Rattus norvegicus Dnaaf9 – Dynein axonemal assembly factor 9 [D3ZVN5]

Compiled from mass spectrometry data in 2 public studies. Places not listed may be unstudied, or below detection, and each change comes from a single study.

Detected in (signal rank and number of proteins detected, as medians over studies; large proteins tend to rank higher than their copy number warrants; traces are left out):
- spermatids: #2500 of 4200 (1 study)
- spermatocytes: #2800 of 4300 (1 study)
- INS-1E cells: #4800 of 10000 (1 study)

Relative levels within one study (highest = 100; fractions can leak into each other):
- fractions of INS-1E cells: cytoplasm 100, whole 45

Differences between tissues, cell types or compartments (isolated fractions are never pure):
- cytoplasm vs total lysate, in Rattus norvegicus INS-1E cells: 1.7-fold higher (n=3)
- membrane fraction vs total lysate, in Rattus norvegicus INS-1E cells: quantified only in total (n=3)